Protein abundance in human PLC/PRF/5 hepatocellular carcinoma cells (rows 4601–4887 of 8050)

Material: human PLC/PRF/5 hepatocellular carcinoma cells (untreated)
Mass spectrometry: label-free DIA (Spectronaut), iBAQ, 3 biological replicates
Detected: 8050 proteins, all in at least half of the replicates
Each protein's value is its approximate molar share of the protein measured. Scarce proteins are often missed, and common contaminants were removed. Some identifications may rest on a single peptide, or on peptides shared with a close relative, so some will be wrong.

4601. ATG13 Autophagy-related protein 13; 6 ppm
4602. PTGES Prostaglandin E synthase; 6 ppm
4603. ACSL1 Long-chain-fatty-acid--CoA ligase 1; 6 ppm
4604. ADO 2-aminoethanethiol dioxygenase; 6 ppm
4605. EMC9 ER membrane protein complex subunit 9; 6 ppm
4606. ORC3 Origin recognition complex subunit 3; 6 ppm
4607. KMT2A Histone-lysine N-methyltransferase 2A; 6 ppm
4608. CNOT10 CCR4-NOT transcription complex subunit 10; 6 ppm
4609. ACTR5 Actin-related protein 5; 6 ppm
4610. FAIM Fas apoptotic inhibitory molecule 1; 6 ppm
4611. PSTPIP2 Proline-serine-threonine phosphatase-interacting protein 2; 6 ppm
4612. ERBB2 Receptor tyrosine-protein kinase erbB-2; 6 ppm
4613. GDAP2 Ganglioside-induced differentiation-associated protein 2; 6 ppm
4614. INTS8 Integrator complex subunit 8; 6 ppm
4615. ITPRID2 Protein ITPRID2; 5.9 ppm
4616. ISG20L2 Interferon-stimulated 20 kDa exonuclease-like 2; 5.9 ppm
4617. BRD8 Bromodomain-containing protein 8; 5.9 ppm
4618. POTEJ POTE ankyrin domain family member J; 5.9 ppm
4619. MAP4K3 Mitogen-activated protein kinase kinase kinase kinase 3; 5.9 ppm
4620. KIF1B Kinesin-like protein KIF1B; 5.9 ppm
4621. NUBPL Iron-sulfur cluster transfer protein NUBPL; 5.9 ppm
4622. NGLY1 Peptide-N(4)-(N-acetyl-beta-glucosaminyl)asparagine amidase; 5.9 ppm
4623. BRAP BRCA1-associated protein; 5.9 ppm
4624. EHBP1L1 EH domain-binding protein 1-like protein 1; 5.9 ppm
4625. UBE2F NEDD8-conjugating enzyme UBE2F; 5.9 ppm
4626. SNIP1 Smad nuclear-interacting protein 1; 5.9 ppm
4627. SDHD Succinate dehydrogenase [ubiquinone] cytochrome b small subunit, mitochondrial; 5.9 ppm
4628. UBR5 E3 ubiquitin-protein ligase UBR5; 5.9 ppm
4629. BUB1B Mitotic checkpoint serine/threonine-protein kinase BUB1 beta; 5.9 ppm
4630. TMED8 Protein TMED8; 5.9 ppm
4631. NUP188 Nucleoporin NUP188; 5.9 ppm
4632. MRTFB Myocardin-related transcription factor B; 5.9 ppm
4633. C17orf75 Protein Njmu-R1; 5.9 ppm
4634. NADK NAD kinase; 5.9 ppm
4635. ZC3H18 Zinc finger CCCH domain-containing protein 18; 5.8 ppm
4636. MAGED1 Melanoma-associated antigen D1; 5.8 ppm
4637. MAPK9 Mitogen-activated protein kinase 9; 5.8 ppm
4638. HGFAC Hepatocyte growth factor activator serine protease; 5.8 ppm
4639. DIAPH3 Protein diaphanous homolog 3; 5.8 ppm
4640. C2orf76 UPF0538 protein C2orf76; 5.8 ppm
4641. NDUFV3 NADH dehydrogenase [ubiquinone] flavoprotein 3, mitochondrial; 5.8 ppm
4642. OTUD4 OTU domain-containing protein 4; 5.8 ppm
4643. MTM1 Myotubularin; 5.8 ppm
4644. ZNF787 Zinc finger protein 787; 5.8 ppm
4645. CTDSP1 Carboxy-terminal domain RNA polymerase II polypeptide A small phosphatase 1; 5.8 ppm
4646. TIMM17A Mitochondrial import inner membrane translocase subunit Tim17-A; 5.8 ppm
4647. CFDP1 Craniofacial development protein 1; 5.8 ppm
4648. HPS5 BLOC-2 complex member HPS5; 5.8 ppm
4649. NSMCE3 Non-structural maintenance of chromosomes element 3 homolog; 5.8 ppm
4650. BRMS1 Breast cancer metastasis-suppressor 1; 5.8 ppm
4651. ENDOG Endonuclease G, mitochondrial; 5.8 ppm
4652. RAB3IP Rab-3A-interacting protein; 5.8 ppm
4653. PHKA2 Phosphorylase b kinase regulatory subunit alpha, liver isoform; 5.8 ppm
4654. HSDL1 Inactive hydroxysteroid dehydrogenase-like protein 1; 5.8 ppm
4655. URM1 Ubiquitin-related modifier 1; 5.8 ppm
4656. PTDSS2 Phosphatidylserine synthase 2; 5.8 ppm
4657. KIF1C Kinesin-like protein KIF1C; 5.8 ppm
4658. PPP1R12C Protein phosphatase 1 regulatory subunit 12C; 5.8 ppm
4659. ECD Protein ecdysoneless homolog; 5.8 ppm
4660. RPS6KB2 Ribosomal protein S6 kinase beta-2; 5.7 ppm
4661. BRD2 Bromodomain-containing protein 2; 5.7 ppm
4662. SAP130 Histone deacetylase complex subunit SAP130; 5.7 ppm
4663. GLIPR2 Golgi-associated plant pathogenesis-related protein 1; 5.7 ppm
4664. CLCN7 H(+)/Cl(-) exchange transporter 7; 5.7 ppm
4665. SYP Synaptophysin; 5.7 ppm
4666. YLPM1 YLP motif-containing protein 1; 5.7 ppm
4667. VRK3 Serine/threonine-protein kinase VRK3; 5.7 ppm
4668. MARCHF5 E3 ubiquitin-protein ligase MARCHF5; 5.7 ppm
4669. GUCY2C Guanylyl cyclase C; 5.7 ppm
4670. CEP43 Centrosomal protein 43; 5.7 ppm
4671. TRIM4 E3 ubiquitin-protein ligase TRIM4; 5.7 ppm
4672. CEP170 Centrosomal protein of 170 kDa; 5.7 ppm
4673. INTS14 Integrator complex subunit 14; 5.7 ppm
4674. FOXK2 Forkhead box protein K2; 5.7 ppm
4675. FANCI Fanconi anemia group I protein; 5.7 ppm
4676. NEDD4 E3 ubiquitin-protein ligase NEDD4; 5.7 ppm
4677. THTPA Thiamine-triphosphatase; 5.7 ppm
4678. SPECC1 Cytospin-B; 5.7 ppm
4679. CBLL1 E3 ubiquitin-protein ligase Hakai; 5.7 ppm
4680. HNF1B Hepatocyte nuclear factor 1-beta; 5.7 ppm
4681. POLE4 DNA polymerase epsilon subunit 4; 5.7 ppm
4682. ELOA Elongin-A; 5.7 ppm
4683. HLTF Helicase-like transcription factor; 5.6 ppm
4684. IKBKB Inhibitor of nuclear factor kappa-B kinase subunit beta; 5.6 ppm
4685. RIOK2 Serine/threonine-protein kinase RIO2; 5.6 ppm
4686. STK26 Serine/threonine-protein kinase 26; 5.6 ppm
4687. DMXL1 DmX-like protein 1; 5.6 ppm
4688. PHC2 Polyhomeotic-like protein 2; 5.6 ppm
4689. POLR3F DNA-directed RNA polymerase III subunit RPC6; 5.6 ppm
4690. MYORG Myogenesis-regulating glycosidase; 5.6 ppm
4691. MAP3K20 Mitogen-activated protein kinase kinase kinase 20; 5.6 ppm
4692. RELB Transcription factor RelB; 5.6 ppm
4693. CYTH3 Cytohesin-3; 5.6 ppm
4694. AGA N(4)-(beta-N-acetylglucosaminyl)-L-asparaginase; 5.6 ppm
4695. TMLHE Trimethyllysine dioxygenase, mitochondrial; 5.6 ppm
4696. RPP40 Ribonuclease P protein subunit p40; 5.6 ppm
4697. TXN2 Thioredoxin, mitochondrial; 5.6 ppm
4698. TRIM65 E3 ubiquitin-protein ligase TRIM65; 5.6 ppm
4699. RELN Reelin; 5.6 ppm
4700. CMTM4 CKLF-like MARVEL transmembrane domain-containing protein 4; 5.5 ppm
4701. HTATSF1 17S U2 SnRNP complex component HTATSF1; 5.5 ppm
4702. TVP23B Golgi apparatus membrane protein TVP23 homolog B; 5.5 ppm
4703. KIFC3 Kinesin-like protein KIFC3; 5.5 ppm
4704. TADA3 Transcriptional adapter 3; 5.5 ppm
4705. LRRC42 Leucine-rich repeat-containing protein 42; 5.5 ppm
4706. JTB Protein JTB; 5.5 ppm
4707. SEC22A Vesicle-trafficking protein SEC22a; 5.5 ppm
4708. ALKBH8 tRNA (carboxymethyluridine(34)-5-O)-methyltransferase ALKBH8; 5.5 ppm
4709. KIF15 Kinesin-like protein KIF15; 5.5 ppm
4710. COQ7 NADPH-dependent 3-demethoxyubiquinone 3-hydroxylase, mitochondrial; 5.5 ppm
4711. RNF128 E3 ubiquitin-protein ligase RNF128; 5.5 ppm
4712. EEIG2 EEIG family member 2; 5.5 ppm
4713. ANKRD52 Serine/threonine-protein phosphatase 6 regulatory ankyrin repeat subunit C; 5.5 ppm
4714. KLF5 Krueppel-like factor 5; 5.5 ppm
4715. TBC1D10B TBC1 domain family member 10B; 5.5 ppm
4716. SPTY2D1 Protein SPT2 homolog; 5.5 ppm
4717. MIER1 Mesoderm induction early response protein 1; 5.5 ppm
4718. SP1 Transcription factor Sp1; 5.5 ppm
4719. MID1IP1 Mid1-interacting protein 1; 5.5 ppm
4720. SYNJ1 Synaptojanin-1; 5.5 ppm
4721. KAT7 Histone acetyltransferase KAT7; 5.5 ppm
4722. ERI1 3'-5' exoribonuclease 1; 5.5 ppm
4723. PEX1 Peroxisomal ATPase PEX1; 5.4 ppm
4724. CDK16 Cyclin-dependent kinase 16; 5.4 ppm
4725. RRM2B Ribonucleoside-diphosphate reductase subunit M2 B; 5.4 ppm
4726. SLC12A4 Solute carrier family 12 member 4; 5.4 ppm
4727. TOR4A Torsin-4A; 5.4 ppm
4728. SH3PXD2B SH3 and PX domain-containing protein 2B; 5.4 ppm
4729. FAM241A Uncharacterized protein FAM241A; 5.4 ppm
4730. ARLN Sarcoplasmic/endoplasmic reticulum calcium ATPase regulator ARLN; 5.4 ppm
4731. POLR1B DNA-directed RNA polymerase I subunit RPA2; 5.4 ppm
4732. IPO8 Importin-8; 5.4 ppm
4733. NOPCHAP1 NOP protein chaperone 1; 5.4 ppm
4734. FBXO9 F-box only protein 9; 5.4 ppm
4735. TOP3B DNA topoisomerase 3-beta-1; 5.4 ppm
4736. MAPRE3 Microtubule-associated protein RP/EB family member 3; 5.4 ppm
4737. BECN1 Beclin-1; 5.4 ppm
4738. PHC3 Polyhomeotic-like protein 3; 5.4 ppm
4739. SLC38A10 Solute carrier family 38 member 10; 5.4 ppm
4740. ZNF579 Zinc finger protein 579; 5.4 ppm
4741. IMPACT Protein IMPACT; 5.4 ppm
4742. SLC37A4 Glucose-6-phosphate exchanger SLC37A4; 5.4 ppm
4743. RALGPS2 Ras-specific guanine nucleotide-releasing factor RalGPS2; 5.4 ppm
4744. MED4 Mediator of RNA polymerase II transcription subunit 4; 5.4 ppm
4745. CRYAB Alpha-crystallin B chain; 5.4 ppm
4746. CFAP36 Cilia- and flagella-associated protein 36; 5.4 ppm
4747. ASRGL1 Isoaspartyl peptidase/L-asparaginase; 5.3 ppm
4748. L3HYPDH Trans-3-hydroxy-L-proline dehydratase; 5.3 ppm
4749. ALDOB Fructose-bisphosphate aldolase B; 5.3 ppm
4750. ETNK1 Ethanolamine kinase 1; 5.3 ppm
4751. ATG2A Autophagy-related protein 2 homolog A; 5.3 ppm
4752. GOLIM4 Golgi integral membrane protein 4; 5.3 ppm
4753. TARBP1 tRNA (guanosine(18)-2'-O)-methyltransferase TARBP1; 5.3 ppm
4754. ACD Adrenocortical dysplasia protein homolog; 5.3 ppm
4755. PDCD2 Programmed cell death protein 2; 5.3 ppm
4756. DGUOK Deoxyguanosine kinase, mitochondrial; 5.3 ppm
4757. MORC3 MORC family CW-type zinc finger protein 3; 5.3 ppm
4758. RP9 Retinitis pigmentosa 9 protein; 5.3 ppm
4759. BRAF Serine/threonine-protein kinase B-raf; 5.3 ppm
4760. FBXO22 F-box only protein 22; 5.3 ppm
4761. MYO1F Unconventional myosin-If; 5.3 ppm
4762. GGA3 ADP-ribosylation factor-binding protein GGA3; 5.3 ppm
4763. MINDY3 Ubiquitin carboxyl-terminal hydrolase MINDY-3; 5.3 ppm
4764. TBL1X F-box-like/WD repeat-containing protein TBL1X; 5.3 ppm
4765. BAIAP2 BAR/IMD domain-containing adapter protein 2; 5.3 ppm
4766. CLGN Calmegin; 5.3 ppm
4767. SEMA4B Semaphorin-4B; 5.2 ppm
4768. ARFRP1 ADP-ribosylation factor-related protein 1; 5.2 ppm
4769. DPY19L1 Protein C-mannosyl-transferase DPY19L1; 5.2 ppm
4770. ZCRB1 Zinc finger CCHC-type and RNA-binding motif-containing protein 1; 5.2 ppm
4771. PPP3CB Serine/threonine-protein phosphatase 2B catalytic subunit beta isoform; 5.2 ppm
4772. SUMF1 Formylglycine-generating enzyme; 5.2 ppm
4773. PPP6R2 Serine/threonine-protein phosphatase 6 regulatory subunit 2; 5.2 ppm
4774. INTS7 Integrator complex subunit 7; 5.2 ppm
4775. CEP44 Centrosomal protein of 44 kDa; 5.2 ppm
4776. BTAF1 TATA-binding protein-associated factor 172; 5.2 ppm
4777. IFT74 Intraflagellar transport protein 74 homolog; 5.2 ppm
4778. EXT2 Exostosin-2; 5.2 ppm
4779. THBS1 Thrombospondin-1; 5.2 ppm
4780. CHST14 Carbohydrate sulfotransferase 14; 5.2 ppm
4781. BAZ2A Bromodomain adjacent to zinc finger domain protein 2A; 5.2 ppm
4782. TSPAN8 Tetraspanin-8; 5.2 ppm
4783. Mgu Uroporphyrinogen-III synthase; 5.2 ppm
4784. KDSR 3-ketodihydrosphingosine reductase; 5.2 ppm
4785. EXOC6 Exocyst complex component 6; 5.2 ppm
4786. AP1S3 AP-1 complex subunit sigma-3; 5.1 ppm
4787. TRIM32 E3 ubiquitin-protein ligase TRIM32; 5.1 ppm
4788. CEP41 Centrosomal protein of 41 kDa; 5.1 ppm
4789. NEK9 Serine/threonine-protein kinase Nek9; 5.1 ppm
4790. DHDDS Dehydrodolichyl diphosphate synthase complex subunit DHDDS; 5.1 ppm
4791. EEFSEC Selenocysteine-specific elongation factor; 5.1 ppm
4792. TMEM245 Transmembrane protein 245; 5.1 ppm
4793. RAB3B Ras-related protein Rab-3B; 5.1 ppm
4794. FBXL15 F-box/LRR-repeat protein 15; 5.1 ppm
4795. NUDT4B Diphosphoinositol polyphosphate phosphohydrolase NUDT4B; 5.1 ppm
4796. ANAPC10 Anaphase-promoting complex subunit 10; 5.1 ppm
4797. BAG1 BAG family molecular chaperone regulator 1; 5.1 ppm
4798. RBM45 RNA-binding protein 45; 5.1 ppm
4799. DOHH Deoxyhypusine hydroxylase; 5.1 ppm
4800. PTGIS Prostacyclin synthase; 5.1 ppm
4801. AKAP13 A-kinase anchor protein 13; 5.1 ppm
4802. SNX33 Sorting nexin-33; 5.1 ppm
4803. CHD1 Chromodomain-helicase-DNA-binding protein 1; 5.1 ppm
4804. NBAS NBAS subunit of NRZ tethering complex; 5.1 ppm
4805. BUD13 BUD13 homolog; 5.1 ppm
4806. SMARCD3 SWI/SNF-related matrix-associated actin-dependent regulator of chromatin subfamily D member 3; 5.1 ppm
4807. CSTF2T Cleavage stimulation factor subunit 2 tau variant; 5.1 ppm
4808. MASTL Serine/threonine-protein kinase greatwall; 5.1 ppm
4809. SPTLC2 Serine palmitoyltransferase 2; 5 ppm
4810. TMUB2 Transmembrane and ubiquitin-like domain-containing protein 2; 5 ppm
4811. STK3 Serine/threonine-protein kinase 3; 5 ppm
4812. TWSG1 Twisted gastrulation protein homolog 1; 5 ppm
4813. SBNO1 Protein strawberry notch homolog 1; 5 ppm
4814. TBC1D23 TBC1 domain family member 23; 5 ppm
4815. BCAR1 Breast cancer anti-estrogen resistance protein 1; 5 ppm
4816. ELP5 Elongator complex protein 5; 5 ppm
4817. SLC7A1 High affinity cationic amino acid transporter 1; 5 ppm
4818. TK2 Thymidine kinase 2, mitochondrial; 5 ppm
4819. BHLHA15 Class A basic helix-loop-helix protein 15; 5 ppm
4820. BCL2L2 Bcl-2-like protein 2; 5 ppm
4821. NAA16 N-alpha-acetyltransferase 16, NatA auxiliary subunit; 5 ppm
4822. TTC39C Tetratricopeptide repeat protein 39C; 5 ppm
4823. VAC14 Protein VAC14 homolog; 5 ppm
4824. CDC20 Cell division cycle protein 20 homolog; 5 ppm
4825. SNX18 Sorting nexin-18; 5 ppm
4826. TJAP1 Tight junction-associated protein 1; 5 ppm
4827. COMTD1 Catechol O-methyltransferase domain-containing protein 1; 5 ppm
4828. KBTBD12 Kelch repeat and BTB domain-containing protein 12; 5 ppm
4829. ZFYVE19 Abscission/NoCut checkpoint regulator; 4.9 ppm
4830. FRA10AC1 Protein FRA10AC1; 4.9 ppm
4831. EXOG Nuclease EXOG, mitochondrial; 4.9 ppm
4832. ALG3 Dol-P-Man:Man(5)GlcNAc(2)-PP-Dol alpha-1,3-mannosyltransferase; 4.9 ppm
4833. MTG1 Mitochondrial ribosome-associated GTPase 1; 4.9 ppm
4834. POU6F1 POU domain, class 6, transcription factor 1; 4.9 ppm
4835. BAG4 BAG family molecular chaperone regulator 4; 4.9 ppm
4836. OTUD5 OTU domain-containing protein 5; 4.9 ppm
4837. GRM5 Metabotropic glutamate receptor 5; 4.9 ppm
4838. AJUBA LIM domain-containing protein ajuba; 4.9 ppm
4839. VIRMA Protein virilizer homolog; 4.9 ppm
4840. PALS1 Protein PALS1; 4.9 ppm
4841. MIF4GD MIF4G domain-containing protein; 4.9 ppm
4842. CD59 CD59 glycoprotein; 4.9 ppm
4843. ANAPC4 Anaphase-promoting complex subunit 4; 4.9 ppm
4844. PDE3A cGMP-inhibited 3',5'-cyclic phosphodiesterase 3A; 4.9 ppm
4845. EPDR1 Mammalian ependymin-related protein 1; 4.9 ppm
4846. UBASH3B Ubiquitin-associated and SH3 domain-containing protein B; 4.9 ppm
4847. TRMU Mitochondrial tRNA-specific 2-thiouridylase 1; 4.9 ppm
4848. TDP1 Tyrosyl-DNA phosphodiesterase 1; 4.9 ppm
4849. MAPK8IP3 C-Jun-amino-terminal kinase-interacting protein 3; 4.9 ppm
4850. SHKBP1 SH3KBP1-binding protein 1; 4.9 ppm
4851. EEF1AKMT2 EEF1A lysine methyltransferase 2; 4.9 ppm
4852. BRK1 Protein BRICK1; 4.9 ppm
4853. ATPAF2 ATP synthase mitochondrial F1 complex assembly factor 2; 4.9 ppm
4854. LPIN2 Phosphatidate phosphatase LPIN2; 4.9 ppm
4855. GPN3 GPN-loop GTPase 3; 4.9 ppm
4856. ITGAE Integrin alpha-E; 4.9 ppm
4857. GPAT4 Glycerol-3-phosphate acyltransferase 4; 4.8 ppm
4858. PPCDC Phosphopantothenoylcysteine decarboxylase; 4.8 ppm
4859. TDRD3 Tudor domain-containing protein 3; 4.8 ppm
4860. FMR1 Fragile X messenger ribonucleoprotein 1; 4.8 ppm
4861. INCENP Inner centromere protein; 4.8 ppm
4862. ACTN3 Alpha-actinin-3; 4.8 ppm
4863. SDHC Succinate dehydrogenase cytochrome b560 subunit, mitochondrial; 4.8 ppm
4864. CDC42EP4 Cdc42 effector protein 4; 4.8 ppm
4865. UQCRH Cytochrome b-c1 complex subunit 6, mitochondrial; 4.8 ppm
4866. PRPF18 Pre-mRNA-splicing factor 18; 4.8 ppm
4867. EIF2AK4 eIF-2-alpha kinase GCN2; 4.8 ppm
4868. NFXL1 NF-X1-type zinc finger protein NFXL1; 4.8 ppm
4869. KLC3 Kinesin light chain 3; 4.8 ppm
4870. CTTNBP2NL CTTNBP2 N-terminal-like protein; 4.8 ppm
4871. GINS2 DNA replication complex GINS protein PSF2; 4.8 ppm
4872. NDE1 Nuclear distribution protein nudE homolog 1; 4.8 ppm
4873. SIRPA Tyrosine-protein phosphatase non-receptor type substrate 1; 4.8 ppm
4874. POLR2D DNA-directed RNA polymerase II subunit RPB4; 4.8 ppm
4875. TRAPPC8 Trafficking protein particle complex subunit 8; 4.8 ppm
4876. TBC1D5 TBC1 domain family member 5; 4.8 ppm
4877. TIMM8B Mitochondrial import inner membrane translocase subunit Tim8 B; 4.8 ppm
4878. ETFRF1 Electron transfer flavoprotein regulatory factor 1; 4.8 ppm
4879. MSH3 DNA mismatch repair protein Msh3; 4.8 ppm
4880. CHKB Choline/ethanolamine kinase; 4.8 ppm
4881. TTC19 Tetratricopeptide repeat protein 19, mitochondrial; 4.8 ppm
4882. SMARCAD1 SWI/SNF-related matrix-associated actin-dependent regulator of chromatin subfamily A containing DEAD/H box 1; 4.8 ppm
4883. TTC13 Tetratricopeptide repeat protein 13; 4.8 ppm
4884. ORC6 Origin recognition complex subunit 6; 4.8 ppm
4885. FAM118B Protein FAM118B; 4.8 ppm
4886. TMEM254 Transmembrane protein 254; 4.8 ppm
4887. PEX14 Peroxisomal membrane protein PEX14; 4.8 ppm